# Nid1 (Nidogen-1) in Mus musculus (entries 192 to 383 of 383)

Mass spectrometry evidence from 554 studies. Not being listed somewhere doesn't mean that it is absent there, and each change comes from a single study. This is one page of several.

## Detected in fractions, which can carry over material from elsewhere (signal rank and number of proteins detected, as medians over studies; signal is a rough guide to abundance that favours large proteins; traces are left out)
- kidney, decellularized extracellular matrix	#1 of 110 (1 study)
- 9091 pancreatic cancer cells, culture medium	#11 of 2700 (1 study)
- dermal microvascular endothelial cells, extracellular vesicles	#22 of 3300 (1 study)
- liver, extracellular matrix	#32 of 2800 (1 study)
- pancreatic cancer cells, culture medium	#32 of 2800 (1 study)
- embryonic fibroblasts, culture medium	#32 of 2300 (2 studies, 12 to 51)
- pancreatic ductal adenocarcinoma cells, integrin adhesion complexes	#14 of 420 (1 study)
- lung, integral membranes	#49 of 2200 (1 study)
- 3T3-J2 fibroblasts, culture medium	#35 of 1100 (1 study)
- gonadal white adipocytes, culture medium	#93 of 6900 (1 study)
- prostate dorsolateral lobe, extracellular matrix	#41 of 1200 (1 study)
- placenta, extracellular vesicles	#45 of 1200 (1 study)
- pancreatic cancer cell lines, culture medium	#35 of 650 (1 study)
- dermal fibroblasts, culture medium	#31 of 510 (3 studies, 10 to 140)
- adipocytes, extracellular vesicles	#61 of 1800 (1 study)
- C2C12 myotubes, culture medium	#54 of 1200 (1 study)
- prostate organoids, culture medium	#29 of 310 (1 study)
- primary hepatocytes, culture medium	#90 of 2900 (1 study)
- pancreatic stellate cells, culture medium	#28 of 260 (1 study)
- fibroblasts, culture medium	#77 of 1900 (2 studies, 53 to 100)
- pancreas, extracellular matrix	#26 of 200 (1 study)
- reprogrammed hepatocytes, culture medium	#79 of 1700 (1 study)
- urinary bladder, integral membranes	#87 of 1800 (1 study)
- lung, nuclear extract	#180 of 7400 (1 study)
- brain endothelial cells, extracellular vesicles	#150 of 4900 (1 study)
- mouse embryonic fibroblasts, extracellular vesicles	#42 of 380 (1 study)
- lung, insoluble fraction	#97 of 2000 (1 study)
- intestinal organoids, mitochondria	#120 of 2700 (1 study)
- C2C12 cells, extracellular vesicles	#54 of 540 (1 study)
- pancreas, extracellular matrix-enriched fraction	#82 of 1200 (1 study)
- heart, membranes	#170 of 4900 (1 study)
- heart, decellularized extracellular matrix	#140 of 2600 (1 study)
- liver, decellularized extracellular matrix	#25 of 87 (1 study)
- pancreas, soluble fraction	#180 of 4000 (1 study)
- iKras PDAC cells, RNA-bound proteins (OOPS interface)	#150 of 2200 (1 study)
- lens, cytoskeleton	#46 of 200 (1 study)
- triceps brachii muscle, myofibrillar fraction	#73 of 460 (1 study)
- astrocytes, culture medium	#210 of 3400 (1 study)
- brain microvessels, microvascular fragments	#340 of 9100 (1 study)
- skeletal muscle, integral membranes	#130 of 1100 (1 study)
- heart left ventricle, soluble fraction	#280 of 3800 (1 study)
- embryonic stem cells, cell surface	#160 of 1000 (1 study)
- 8661 pancreatic cancer cells, culture medium	#260 of 2600 (1 study)
- spinal cord, insoluble fraction	#360 of 3800 (1 study)
- skeletal muscle, insoluble fraction	#250 of 1800 (1 study)
- MC3T3-E1 osteoblasts, extracellular vesicles	#160 of 650 (1 study)
- SCLC cells, extracellular vesicles	#320 of 2300 (1 study)
- hepatocytes, culture medium	#250 of 1400 (1 study)
- skeletal muscle, myofibrillar fraction	#230 of 1100 (1 study)
- early differentiated embryonic stem cells, chromatin	#480 of 4200 (1 study)
- small intestine, extracellular vesicles	#230 of 900 (1 study)
- tail tendon, soluble fraction	#410 of 2600 (1 study)
- brown adipose tissue, mitochondria	#550 of 4300 (1 study)
- lung, extracellular vesicles	#460 of 2600 (1 study)
- sciatic nerve, myelin	#280 of 1000 (1 study)
- heart, integral membranes	#300 of 1100 (1 study)
- kidney, nuclear extract	#810 of 7200 (1 study)
- gastrocnemius muscle, soluble fraction	#650 of 4300 (1 study)
- heart, mitochondria	#560 of 2500 (2 studies, 370 to 740)
- small intestinal epithelial cells, membranes	#990 of 6400 (1 study)
- embryonic fibroblasts, membranes	#770 of 3700 (1 study)
- skeletal muscle, soluble fraction	#760 of 3100 (1 study)
- primary myoblasts, cytoplasm	#950 of 3800 (1 study)
- brain and spinal cord, myelin	#1100 of 4400 (1 study)
- mesothelial cells, membranes	#1400 of 6000 (1 study)
- cerebral cortex, synaptoneurosomes	#1700 of 8600 (1 study)

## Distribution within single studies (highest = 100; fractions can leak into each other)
- lung 100, heart 80, skeletal muscle 59, kidney 47, down to liver 26
- kidney 100, brain 37, liver 20
- intestinal smooth muscle 100, intestinal crypt (Paneth cell-enriched) 34, intestinal villus 31
- kidney 100, liver 39, brain 34
- gonadal adipose tissue 100, subcutaneous white adipose tissue 87, heart 79, lung 54, down to bone marrow 2
- sciatic nerve 100, dorsal root ganglion 44, paw skin 6, dorsal spinal cord 5
- fractions of neural stem cells: nucleus 100, whole 33, cytosol 27
- cerebellum 100, tectum 91, septum 76, striatum 57, down to frontal cortex 48
- fractions of 4T1 cells: small extracellular vesicles 100, blebbisomes 34, motile vesicles 33, 2800 g pellet 7, down to large extracellular vesicles 5

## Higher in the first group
- low-quality vs standard-quality feeder layer, medium at 6 h [conditioned medium of lethally irradiated mouse 3T3-J2 fibroblast feeder cells]: 16× (n=3)
- low-quality vs standard-quality feeder layer, medium at 16 h [conditioned medium of lethally irradiated mouse 3T3-J2 fibroblast feeder cells]: 7.3× (n=3)
- blastocyst vs full-grown oocyte [blastocysts from C57BL/6J female x PWK/PhJ male mice, cultured in vitro from 8-cell embryos vs full-grown oocytes of C57BL/6J female mice]: quantified only in Blastocyst (n=2)
- 5 days after Trypanosoma brucei brucei infection vs before infection, in control Black mice [blood plasma of C57BL/6 (Black) mice]: 4.8× (n=4)
- 5 days after Trypanosoma brucei brucei infection vs before infection, in haptoglobin-knockout mice [blood plasma of haptoglobin-knockout mice]: 5× (n=4)
- 12 days after Trypanosoma brucei brucei infection vs before infection, in control Black mice [blood plasma of C57BL/6 (Black) mice]: 3.9× (n=3)
- 12 days after Trypanosoma brucei brucei infection vs before infection, in haptoglobin-knockout mice [blood plasma of haptoglobin-knockout mice]: 1.8× (n=3)
- Compound 27 Elovl1 inhibitor (5 days) vs vehicle [cytoplasmic fraction of bone marrow cells from INR leukemic mice co-cultured with bone marrow endothelial cells]: 1.9× (n=3)
- Psme3 siRNA vs control luciferase siRNA [mouse C2C12 myoblast cells]: 1.5× (n=2)
- insulin (10 nM, 6 h) vs untreated [conditioned serum-free medium of differentiated C2C12 myotubes]: 1.9× (n=5)
- neonatal vs normal-hearing adult [cochleae of male BALB/c mice vs cochleae of adult male BALB/c mice]: 2× (n=3)
- C. rodentium-attached vs non-attached cells, CRM12 infection at 6 dpi [EpCAM+ colonic epithelial cells sorted from distal colon of C57BL/6 mice]: 1.4× (n=3)
- treated vs untreated [distal colon of mice]: 1.8× (n=8)
- CYLD-deficient vs wild-type, day 3 of reprogramming [mouse embryonic fibroblasts and early iPSC colonies during reprogramming with Yamanaka factors]: 6.4× (n=3)
- CYLD-deficient vs wild-type, day 4 of reprogramming [mouse embryonic fibroblasts and early iPSC colonies during reprogramming with Yamanaka factors]: 4.3× (n=3)
- Dmxl1 and Dmxl2 double knockout vs control sgRNA [conditioned Opti-MEM medium (secretome) of doxycycline-induced Cas9 mouse embryonic fibroblasts]: 9.3× (n=5)
- 2i + LIF medium vs serum + LIF medium [46C mouse embryonic stem cells]: 1.8× (n=2)
- mTOR inhibitor (48 h) vs untreated [mouse E14 embryonic stem cells]: 1.7× (n=3)
- aged (24 months) vs young (2 months) [decellularized extracellular matrix of heart tissue from mice]: 1.8× (n=3)
- 6-AN/Cys@ZIF-8 (24 h) vs untreated [mouse Hepa1-6 hepatoma cells]: 2.3× (n=4)
- high-fat diet-induced obesity vs chow-fed control [inguinal white adipose tissue of adult male C57BL/6J mice]: 1.8× (n=5)
- unilateral ureteral obstruction vs sham operation [kidney of adult mice]: 2.2× (n=5)
- Apc/Smad4 intestinal cancer cachexia vs wild-type littermates, males [liver of C57BL/6N-background mice]: 1.4× (n=2)
- CCl4 vs olive oil control [liver of male C57BL/6 mice]: 1.9× (n=3)
- MYC-driven hepatocellular carcinoma (MYC on) vs normal liver (MYC off) [liver of LAP-tTA/tetO-MYC mice]: 2.5× (n=9)
- hepatocyte Tsc1 knockout with RagA GTP vs wild type [livers of adult female mice after 24 h fasting]: 1.5× (n=4)
- advanced NASH (fibrotic) vs normal [liver of mice]: 1.7× (n=8)
- liver-specific Lonp1 knockout vs wild type [liver of mice]: 1.5× (n=3)
- hepatocyte-specific Atg7 knockout vs control [cytoplasmic fraction of livers from 3-month-old C57BL/6 mice]: 12×
- fast food-mimicking diet vs low-fat diet, both at 22 °C for 24 weeks [liver of adult male mice]: 1.6× (n=6)
- IgE and IL-4 vs untreated [cultured primary mouse mast cells]: 1.7× (n=4)
- valinomycin vs vehicle [mouse NIH-3T3 fibroblasts]: 2.3× (n=3)
- increased flexion loading (Ca3-6) vs normal loading (Ca6-9), in Sdc4 knockout mice [nucleus pulposus tissue from caudal intervertebral discs of mice]: 1.8× (n=3)
- ERK inhibitor (24 h) vs DMSO [primary myoblasts isolated from mouse gastrocnemius muscle and expanded in culture]: 1.5× (n=3)
- rd10 retinal degeneration vs wild type [retinas of young adult C57BL/6J mice raised in the dark until P28 then in cyclic light]: 5.4× (n=6)
- homozygous R349P desmin knock-in vs wild type, type IIa fibers [laser-microdissected type IIa fibers of soleus and tibialis anterior muscle from mice]: 1.6× (n=3)
- old vs young [back skin of mice]: 1.5× (n=4)
- early pachytene vs zygotene spermatocytes [sorted male germ cells from mouse testis]: 2× (n=3)
- smooth muscle-specific LRP1 knockout vs wild type [superior mesenteric artery of 14-week-old mice]: 1.6× (n=4)
- human aromatase overexpression (AROM+) vs wild type [testis of 11-month-old male mice]: 6.2× (n=3)

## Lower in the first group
- trametinib plus nintedanib (3 days) vs untreated [secreted proteins in concentrated culture supernatant of mouse 9091 pancreatic cancer cells]: 3.3× (n=3)
- trametinib plus nintedanib (7 days) vs untreated [secreted proteins in concentrated culture supernatant of mouse 9091 pancreatic cancer cells]: 2.7× (n=3)
- TLR9 ligand added vs none, in wild-type B cells stimulated with anti-IgM and anti-CD40 [splenic CD23+ B cells from mice, purified and stimulated in vitro]: 1.6× (n=4)
- TLR9 ligand added vs none, in Rock1 knockout B cells stimulated with anti-IgM and anti-CD40 [splenic CD23+ B cells from mice, purified and stimulated in vitro]: 1.4× (n=4)
- L-carnitine vs none, both under mTOR inhibitor for 5 days [single pre-implantation mouse embryos]: 1.7× (n=4)
- FOXO inhibitor vs none, both under mTOR inhibitor for 2 days [single pre-implantation mouse embryos]: 1.7× (n=5)
- FOXO inhibitor vs none, both under mTOR inhibitor for 5 days [single pre-implantation mouse embryos]: 1.5× (n=4)
- 1 µM angiotensin II vs control [small extracellular vesicles from mouse brain endothelial cells]: 2.1× (n=3)
- interferon gamma vs untreated [cultured Kras-driven mouse cancer cells (PMXS vector control line)]: 1.3× (n=3)
- FOXK1 overexpression vs empty vector, both activated with CD3/CD28 for 48 h [primary CD4+ T cells from mice transduced with a Foxk1 vector vs primary CD4+ T cells from mice transduced with an empty vector]: 1.6× (n=4)
- CD3/CD28 activation for 24 h vs non-stimulated, empty vector [primary CD4+ T cells from mice transduced with an empty vector]: 2.1× (n=4)
- CD3/CD28 activation for 48 h vs non-stimulated, empty vector [primary CD4+ T cells from mice transduced with an empty vector]: 1.9× (n=4)
- insulin glargine vs vehicle, in Atm knockout [cerebellum of adult mice]: 9.9× (n=3)
- 18 months vs 3 months of age, A30P transgenic [cerebrospinal fluid of mice]: 1.6× (n=6)
- DSS colitis day 10 vs healthy [decellularized extracellular matrix of colon from mice]: 1.5× (n=5)
- DSS colitis day 80 vs healthy [decellularized extracellular matrix of colon from mice]: 1.7× (n=5)
- day 3 vs day 0 of reprogramming, wild-type [mouse embryonic fibroblasts and early iPSC colonies during reprogramming with Yamanaka factors]: 3× (n=3)
- 200 nM halofuginone (5 h) vs untreated, in eIF2α S/S cells [mouse embryonic fibroblasts with wild-type eIF2α (S/S)]: 1.3× (n=2)
- 200 nM halofuginone (5 h) vs untreated, in eIF2α A/A cells [mouse embryonic fibroblasts with non-phosphorylatable eIF2α (S51A, A/A)]: 1.6× (n=2)
- Lonp1 siRNA knockdown vs non-targeting siRNA, both in Clpp knockout cells [immortalized mouse embryonic fibroblasts]: quantified only in CLPP KO (n=3)
- 24 h of epiblast-like cell induction vs untreated [mouse embryonic stem cells (E14TG2a) differentiated towards epiblast-like cells]: 3.4× (n=4)
- 48 h of epiblast-like cell induction vs untreated [mouse embryonic stem cells (E14TG2a) differentiated towards epiblast-like cells]: 6.8× (n=4)
- 72 h of epiblast-like cell induction vs untreated [mouse embryonic stem cells (E14TG2a) differentiated towards epiblast-like cells]: 6.7× (n=4)
- serum/LIF steady state vs 2iL ground state [mouse E14Tg2a embryonic stem cells]: 1.6× (n=3)
- epiblast-like stem cells (72 h) vs 2iL ground state [mouse E14Tg2a embryonic stem cells]: quantified only in 2iL ground state (n=3)
- 2iL to serum/LIF for 1 day vs 2iL [mouse E14Tg2a embryonic stem cells]: 2× (n=3)
- 2iL to serum/LIF for 3 days vs 2iL [mouse E14Tg2a embryonic stem cells]: 1.9× (n=3); this study has 2 more such comparisons
- XO vs XX wild type [female 1.8 XX mouse embryonic stem cells]: 2.2× (n=6)
- Klhl13 and Dusp9 heterozygous deletion vs XX wild type [female 1.8 XX mouse embryonic stem cells]: 1.7× (n=6)
- 8 weeks high-fat diet vs 8 weeks regular chow [epididymal visceral white adipose tissue of mice]: 2.4× (n=5)
- 4 weeks high-fat diet then 4 weeks chow vs 8 weeks regular chow [epididymal visceral white adipose tissue of mice]: 3.2× (n=5)
- 48 h vs 0 h [mouse embryonic stem cell-derived gastruloids]: 12× (n=3)
- 72 h vs 0 h [mouse embryonic stem cell-derived gastruloids]: quantified only in 0 h (n=3)
- 96 h vs 0 h [mouse embryonic stem cell-derived gastruloids]: quantified only in 0 h (n=3)
- 120 h vs 0 h [mouse embryonic stem cell-derived gastruloids]: 1.6× (n=3)
- medium from Atg7 knockout adipocytes vs medium from wild type adipocytes, both on high-fat diet [medium conditioned for 24 h by gonadal white adipose tissue adipocytes from high-fat-diet-fed mice]: 3.4× (n=4)
- Taz knockout vs wild type, both on regular chow [heart of mice fed regular chow or nicotinamide riboside chow]: 1.8× (n=6)
- wild-type Citrobacter rodentium infection vs uninfected [intestinal epithelial cells isolated from the colon of mice]: 1.8× (n=2)
- Coxiella burnetii infection vs uninfected [extracellular vesicles from J774 mouse macrophage cultures]: 1.7×
- 4 weeks vs 1 week of age [kidney of C57BL/6J mice]: 3× (n=10)
- NPLC0393 vs no NPLC0393, both with CCl4 [liver of male C57BL/6 mice]: 1.3× (n=3)
- 4 weeks vs 1 week of age [liver of C57BL/6J mice]: 2.6× (n=10)
- 32 °C vs 37 °C, both in 350 mOsm/l medium [quiescent primary lung fibroblasts from mice, grown to confluence in culture]: 1.4× (n=2)
- APP NL-G-F knock-in vs wild type, 12 months old [CD11b-positive microglia isolated from cerebrum of mice]: 2× (n=3)
- E15.5 vs E14 [neocortex lysate of CD-1 mice]: 2.3× (n=3)
- valinomycin with oleic acid vs valinomycin alone [mouse NIH-3T3 fibroblasts]: 3.9× (n=3)
- day 3 vs day 1 after plating, wild-type Erk1 [NIH3T3 mouse fibroblast stable clones expressing human Erk1]: 2× (n=3)
- day 3 vs day 1 after plating, Erk1 R84S [NIH3T3 mouse fibroblast stable clones expressing human Erk1]: 1.6× (n=3)
- BB94 vs DMSO [conditioned medium of cultured pancreatic cancer cells derived from KPCP mouse tumors]: 1.6× (n=3)
- cold (5 °C) vs thermoneutral (30 °C), 3 weeks [subcutaneous white adipose tissue of male C57BL/6J mice]: 1.6× (n=5)

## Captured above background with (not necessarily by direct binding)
- photosensitizer compound 2 vs control compound [cerebellum homogenates of 5-week-old mice]: 8.5× (n=3)
- light irradiation (50 mA) vs 0 mA [biotin-labeled proteins enriched from mouse cerebellum after in vivo photo-proximity labeling with GRID2 nanobody Nb381-DBF and labeling reagent 2]: 2.5× (n=2)
- light irradiation (100 mA) vs no light [biotin-labeled proteins enriched from mouse cerebellum after in vivo photo-proximity labeling with GRID2 nanobody Nb381-DBF and labeling reagent 3 (Hyd-PEG4-dBt)]: 2.7× (n=2)
- R4 peptide pull-down vs N4 control peptide pull-down [pull-downs with biotinylated peptides from sciatic nerve axoplasm of mice]: 9.9× (n=3)

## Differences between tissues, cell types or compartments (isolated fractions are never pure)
- MoVes vs small EVs [extracellular vesicles from mouse 4T1 breast cancer cells]: 2.6× lower (n=3)
- brain capillary fraction vs whole brain lysate [Mus musculus]: 35× higher (n=4)
- cerebellum vs frontal cortex [Mus musculus]: 2× higher (n=8)
- GFP-positive interneurons vs GFP-negative cells, both sham [Mus musculus]: quantified only in GFP- sham (n=6)
- dorsal spinal cord vs dorsal root ganglia [Mus musculus]: 8.1× lower (n=6)
- heart vs skeletal muscle [Mus musculus]: 1.4× higher (n=4)
- crypt region (Paneth cell-enriched) vs smooth muscle [laser-capture microdissected regions of mouse small intestine]: 2.6× lower (n=3)
- kidney vs brain [Mus musculus]: 2.7× higher (n=2)
- kidney vs brain [Mus musculus]: 2.9× higher (n=2)
- kidney vs liver, ZT4 [Mus musculus nuclear extract]: 12× higher (n=3)
- kidney vs liver, ZT7 [Mus musculus nuclear extract]: 21× higher (n=3)
- kidney vs liver, ZT10 [Mus musculus nuclear extract]: 2.7× higher (n=3)
- liver vs kidney [Mus musculus]: 1.9× lower (n=4)
- liver vs brain [Mus musculus]: 1.8× lower (n=2)
- lung vs liver [Mus musculus membranes]: 4.4× higher (n=3)
- lung vs liver, ZT7 [Mus musculus nuclear extract]: 40× higher (n=3)
- lung vs liver, ZT10 [Mus musculus nuclear extract]: 83× higher (n=3)
- mesangial cells vs endothelial cells [Mus musculus]: 2× higher (n=5)
- nucleus vs whole cell input [mouse neural stem cells]: 2.9× higher (n=4)
- nucleus vs cytosol [mouse neural stem cells]: 3.7× higher (n=4)
- epithelial cell-enriched fraction vs whole jejunum tissue [Mus musculus]: 3.5× lower (n=9)

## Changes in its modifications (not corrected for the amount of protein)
- T299 O-GalNAc glycosylation (P10493): Galnt3 knockout vs wild type [submandibular gland of six-month-old male mice]: 1.5× higher (n=2)
- T348 O-GalNAc glycosylation (P10493): Galnt3 knockout vs wild type [submandibular gland of six-month-old female mice]: 1.3× higher (n=2)